Cupriavidus necator maeB (Malic enzyme (NADP))

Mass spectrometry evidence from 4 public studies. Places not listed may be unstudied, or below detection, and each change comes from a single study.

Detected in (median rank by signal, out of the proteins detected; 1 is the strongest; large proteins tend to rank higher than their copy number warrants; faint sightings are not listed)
- cultured cells	no. 42 of 1200 (4 studies, 9 to 260)

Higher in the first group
- dilution rate 0.25 per h vs 0.05 per h, both fructose-limited — Cupriavidus necator H16 cells from substrate-limited chemostats — 2.1x (n=4)

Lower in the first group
- 5% CO2 vs 0.05% CO2 — Cupriavidus necator H16 strain 2071 autotrophic cultures — 2x (n=3)